**LOC107049545 – Cytochrome c oxidase polypeptide Vb, Gallus gallus**

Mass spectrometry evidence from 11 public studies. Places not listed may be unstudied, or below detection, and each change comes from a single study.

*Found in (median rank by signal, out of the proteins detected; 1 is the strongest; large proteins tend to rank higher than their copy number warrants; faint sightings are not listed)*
liver | no. 160 of 3300 (2 studies, 100 to 220)
brain | no. 440 of 6300 (1 study)
midbrain | no. 590 of 5800 (1 study)
chondrogenic micromass culture | no. 750 of 5900 (1 study)
breast muscle | no. 400 of 1300 (1 study)
skeletal muscle | no. 450 of 1000 (1 study)
DT40 cells | no. 1300 of 4100 (1 study)
embryonic fibroblasts | no. 1300 of 2300 (1 study)
bursa of Fabricius (Gallus gallus with Reticuloendotheliosis virus) | no. 2900 of 5600 (1 study)

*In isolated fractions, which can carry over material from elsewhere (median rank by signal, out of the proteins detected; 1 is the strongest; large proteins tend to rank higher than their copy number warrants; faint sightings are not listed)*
pectoralis major muscle, sarcoplasmic reticulum | no. 220 of 1700 (1 study)

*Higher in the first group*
day 6 vs day 1 of chondrogenic culture — chondrogenic micromass cultures from chicken embryonic limb bud chondroprogenitor cells — 2.2× (n=3)

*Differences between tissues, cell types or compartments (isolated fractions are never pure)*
migrasomes (trypsin) vs cell body — Gallus gallus embryo cells — 2.5× higher (n=2)